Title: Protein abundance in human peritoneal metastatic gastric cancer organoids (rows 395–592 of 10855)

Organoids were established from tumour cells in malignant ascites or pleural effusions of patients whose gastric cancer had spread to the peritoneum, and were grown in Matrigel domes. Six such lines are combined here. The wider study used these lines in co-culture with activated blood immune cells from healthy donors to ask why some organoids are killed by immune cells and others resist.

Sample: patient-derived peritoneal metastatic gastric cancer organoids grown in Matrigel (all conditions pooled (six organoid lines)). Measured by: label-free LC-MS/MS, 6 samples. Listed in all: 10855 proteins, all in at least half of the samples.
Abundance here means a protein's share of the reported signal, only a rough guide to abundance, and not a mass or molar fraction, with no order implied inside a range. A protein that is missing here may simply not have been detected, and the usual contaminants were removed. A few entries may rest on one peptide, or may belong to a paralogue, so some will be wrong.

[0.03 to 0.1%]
  3-ketoacyl-CoA thiolase, mitochondrial (ACAA2)
  Very long-chain specific acyl-CoA dehydrogenase, mitochondrial (ACADVL)
  Acetyl-CoA acetyltransferase, mitochondrial (ACAT1)
  ATP-citrate synthase (ACLY)
  Actin-related protein 2 (ACTR2)
  Actin-related protein 3 (ACTR3)
  Apoptosis-inducing factor 1, mitochondrial (AIFM1)
  Adenylate kinase isoenzyme 1 (AK1)
  GTP:AMP phosphotransferase AK3, mitochondrial (AK3)
  Aldo-keto reductase family 1 member A1 (AKR1A1)
  Aldehyde dehydrogenase, dimeric NADP-preferring (ALDH3A1)
  Aldehyde dehydrogenase family 3 member A2 (ALDH3A2)
  Centrosome-associated protein ALMS1 (ALMS1)
  Acidic leucine-rich nuclear phosphoprotein 32 family member A (ANP32A)
  Adipocyte plasma membrane-associated protein (APMAP)
  Argininosuccinate synthase (ASS1)
  ATPase family AAA domain-containing protein 3B (ATAD3B)
  Bifunctional purine biosynthesis protein ATIC (ATIC)
  Sodium/potassium-transporting ATPase subunit beta-1 (ATP1B1)
  ATPase inhibitor, mitochondrial (ATP5IF1)
  ATP synthase F(0) complex subunit e, mitochondrial (ATP5ME)
  ATP synthase F(0) complex subunit j, mitochondrial (ATP5MJ)
  Beta-2-microglobulin (B2M)
  Basigin (BSG)
  Calmodulin-1 (CALM1/CALM2/CALM3)
  Calpain small subunit 1 (CAPNS1)
  Caprin-1 (CAPRIN1)
  Chromobox protein homolog 3 (CBX3)
  T-complex protein 1 subunit beta (CCT2)
  T-complex protein 1 subunit zeta (CCT6A)
  Cell division control protein 42 homolog (CDC42)
  Creatine kinase U-type, mitochondrial (CKMT1A)
  Coatomer subunit alpha (COPA)
  Coatomer subunit beta' (COPB2)
  Cystatin-C (CST3)
  Dipeptidyl peptidase 1 (CTSC)
  Cathepsin E (CTSE)
  Src substrate cortactin (CTTN)
  Cytochrome b5 type B (CYB5B)
  Aspartate--tRNA ligase, cytoplasmic (DARS1)
  Probable ATP-dependent RNA helicase DDX17 (DDX17)
  ATP-dependent RNA helicase DDX3X (DDX3X)
  2,4-dienoyl-CoA reductase [(3E)-enoyl-CoA-producing], mitochondrial (DECR1)
  Delta(3,5)-Delta(2,4)-dienoyl-CoA isomerase, mitochondrial (ECH1)
  Enoyl-CoA hydratase, mitochondrial (ECHS1)
  Endothelial differentiation-related factor 1 (EDF1)
  EF-hand domain-containing protein D2 (EFHD2)
  Eukaryotic translation initiation factor 6 (EIF6)
  Emerin (EMD)
  Erlin-2 (ERLIN2)
  ERO1-like protein alpha (ERO1A)
  Fatty acid-binding protein, liver (FABP1)
  Protein FAM162A (FAM162A)
  Peptidyl-prolyl cis-trans isomerase FKBP1A (FKBP1A)
  Peptidyl-prolyl cis-trans isomerase FKBP2 (FKBP2)
  Glutamine--fructose-6-phosphate aminotransferase [isomerizing] 1 (GFPT1)
  Lactoylglutathione lyase (GLO1)
  Aspartate aminotransferase, mitochondrial (GOT2)
  G patch domain-containing protein 4 (GPATCH4)
  Retinoic acid-induced protein 3 (GPRC5A)
  Gelsolin (GSN)
  Glutathione reductase, mitochondrial (GSR)
  Glutathione S-transferase omega-1 (GSTO1)
  Histone H2A type 1-C (H2AC6)
  Hydroxyacyl-coenzyme A dehydrogenase, mitochondrial (HADH)
  High mobility group protein B2 (HMGB2)
  Non-histone chromosomal protein HMG-14 (HMGN1)
  Heterogeneous nuclear ribonucleoprotein A0 (HNRNPA0)
  Heterogeneous nuclear ribonucleoprotein D-like (HNRNPDL)
  Heterogeneous nuclear ribonucleoprotein H2 (HNRNPH2)
  Heterogeneous nuclear ribonucleoprotein R (HNRNPR)
  Very-long-chain 3-oxoacyl-CoA reductase (HSD17B12)
  Peroxisomal multifunctional enzyme type 2 (HSD17B4)
  Heat shock protein beta-1 (HSPB1)
  Hypoxia up-regulated protein 1 (HYOU1)
  MICOS complex subunit MIC60 (IMMT)
  Inosine-5'-monophosphate dehydrogenase 2 (IMPDH2)
  Ras GTPase-activating-like protein IQGAP1 (IQGAP1)
  Importin subunit beta-1 (KPNB1)
  Laminin subunit beta-4 (LAMB4)
  LIM domain only protein 7 (LMO7)
  Leukotriene A-4 hydrolase (LTA4H)
  MARCKS-related protein (MARCKSL1)
  Glutathione S-transferase 3, mitochondrial (MGST3)
  Malectin (MLEC)
  Mitochondrial carrier homolog 2 (MTCH2)
  C-1-tetrahydrofolate synthase, cytoplasmic (MTHFD1)
  Myeloid-derived growth factor (MYDGF)
  Myosin light polypeptide 6 (MYL6)
  Nuclear autoantigenic sperm protein (NASP)
  NAD(P)H-hydrate epimerase (NAXE)
  NADH dehydrogenase [ubiquinone] 1 alpha subcomplex subunit 13 (NDUFA13)
  NADH dehydrogenase [ubiquinone] 1 alpha subcomplex subunit 8 (NDUFA8)
  NADH dehydrogenase [ubiquinone] 1 beta subcomplex subunit 10 (NDUFB10)
  Na(+)/H(+) exchange regulatory cofactor NHE-RF1 (NHERF1)
  Protein NipSnap homolog 1 (NIPSNAP1)
  Sterol-4-alpha-carboxylate 3-dehydrogenase, decarboxylating (NSDHL)
  Obg-like ATPase 1 (OLA1)
  Platelet-activating factor acetylhydrolase IB subunit alpha2 (PAFAH1B2)
  Poly [ADP-ribose] polymerase 1 (PARP1)
  Prenylcysteine oxidase 1 (PCYOX1)
  PDZ and LIM domain protein 1 (PDLIM1)
  ATP-dependent 6-phosphofructokinase, platelet type (PFKP)
  DNA polymerase delta catalytic subunit (POLD1)
  NADPH--cytochrome P450 reductase (POR)
  Serine/threonine-protein phosphatase 2A 65 kDa regulatory subunit A alpha isoform (PPP2R1A)
  Peroxiredoxin-4 (PRDX4)
  Glucosidase 2 subunit beta (PRKCSH)
  Ribose-phosphate pyrophosphokinase 2 (PRPS2)
  Proteasome subunit alpha type-4 (PSMA4)
  Proteasome subunit alpha type-5 (PSMA5)
  Proteasome subunit alpha type-7 (PSMA7)
  Proteasome subunit beta type-3 (PSMB3)
  Proteasome subunit beta type-6 (PSMB6)
  26S proteasome regulatory subunit 4 (PSMC1)
  Proteasome activator complex subunit 2 (PSME2)
  Ras-related protein Rab-18 (RAB18)
  Ras-related protein Rab-1B (RAB1B)
  Ras-related protein Rab-2A (RAB2A)
  Ras-related protein Rab-6A (RAB6A)
  Ran-specific GTPase-activating protein (RANBP1)
  Arginine--tRNA ligase, cytoplasmic (RARS1)
  RNA-binding protein 3 (RBM3)
  Transforming protein RhoA (RHOA)
  Large ribosomal subunit protein eL42 (RPL36A)
  Large ribosomal subunit protein eL43 (RPL37A)
  Large ribosomal subunit protein eL39 (RPL39/RPL39P5)
  Large ribosomal subunit protein P2 (RPLP2)
  Dolichyl-diphosphooligosaccharide--protein glycosyltransferase subunit 2 (RPN2)
  Small ribosomal subunit protein eS17 (RPS17)
  Small ribosomal subunit protein eS21 (RPS21)
  Small ribosomal subunit protein uS14 (RPS29)
  Ribosome-binding protein 1 (RRBP1)
  Ribosomal L1 domain-containing protein 1 (RSL1D1)
  Reticulon-4 (RTN4)
  RuvB-like 1 (RUVBL1)
  Succinate dehydrogenase [ubiquinone] flavoprotein subunit, mitochondrial (SDHA)
  Succinate dehydrogenase [ubiquinone] iron-sulfur subunit, mitochondrial (SDHB)
  Signal peptidase complex catalytic subunit SEC11A (SEC11A)
  Vesicle-trafficking protein SEC22b (SEC22B)
  Serpin B6 (SERPINB6)
  Serpin H1 (SERPINH1)
  Splicing factor 3B subunit 2 (SF3B2)
  14-3-3 protein sigma (SFN)
  Tricarboxylate transport protein, mitochondrial (SLC25A1)
  Mitochondrial dicarboxylate carrier (SLC25A10)
  Mitochondrial adenyl nucleotide antiporter SLC25A24 (SLC25A24)
  SRA stem-loop-interacting RNA-binding protein, mitochondrial (SLIRP)
  Staphylococcal nuclease domain-containing protein 1 (SND1)
  U1 small nuclear ribonucleoprotein 70 kDa (SNRNP70)
  U2 small nuclear ribonucleoprotein B'' (SNRPB2)
  Small nuclear ribonucleoprotein Sm D1 (SNRPD1)
  Small nuclear ribonucleoprotein Sm D2 (SNRPD2)
  Putative small nuclear ribonucleoprotein G-like protein 15 (SNRPGP15)
  Superoxide dismutase [Cu-Zn] (SOD1)
  Spectrin beta chain, non-erythrocytic 1 (SPTBN1)
  Sulfide:quinone oxidoreductase, mitochondrial (SQOR)
  Sorcin (SRI)
  Signal recognition particle 14 kDa protein (SRP14)
  Signal recognition particle 9 kDa protein (SRP9)
  Serine/arginine-rich splicing factor 1 (SRSF1)
  Lupus La protein (SSB)
  Translocon-associated protein subunit delta (SSR4)
  Hsc70-interacting protein (ST13)
  Dolichyl-diphosphooligosaccharide--protein glycosyltransferase subunit STT3A (STT3A)
  Succinate--CoA ligase [ADP/GDP-forming] subunit alpha, mitochondrial (SUCLG1)
  Small ubiquitin-related modifier 2 (SUMO2)
  Surfeit locus protein 4 (SURF4)
  Tapasin-related protein (TAPBPL)
  Tubulin-specific chaperone A (TBCA)
  T-complex protein 1 subunit alpha (TCP1)
  Very-long-chain enoyl-CoA reductase (TECR)
  Protein THEM6 (THEM6)
  Talin-1 (TLN1)
  DNA topoisomerase 1 (TOP1)
  Translationally-controlled tumor protein (TPT1)
  Transformer-2 protein homolog beta (TRA2B)
  Transcription intermediary factor 1-beta (TRIM28)
  TSPO
  Thioredoxin domain-containing protein 17 (TXNDC17)
  Thioredoxin domain-containing protein 5 (TXNDC5)
  Splicing factor U2AF 35 kDa subunit (U2AF1)
  Splicing factor U2AF 65 kDa subunit (U2AF2)
  SUMO-conjugating enzyme UBC9 (UBE2I)
  Ubiquitin-conjugating enzyme E2 N (UBE2N)
  Ubiquitin-conjugating enzyme E2 variant 1 (UBE2V1)
  Ubiquitin-fold modifier 1 (UFM1)
  UDP-glucose 6-dehydrogenase (UGDH)
  Cytochrome b-c1 complex subunit 9 (UQCR10)
  Cytochrome b-c1 complex subunit 7 (UQCRB)
  Cytochrome b-c1 complex subunit 2, mitochondrial (UQCRC2)
  Cytochrome b-c1 complex subunit 8 (UQCRQ)
  Vesicle-associated membrane protein-associated protein A (VAPA)
  Guanine nucleotide exchange factor VAV3 (VAV3)
  WD repeat-containing protein 1 (WDR1)
  Y-box-binding protein 1 (YBX1)
  14-3-3 protein theta (YWHAQ)
  Zinc finger protein 638 (ZNF638)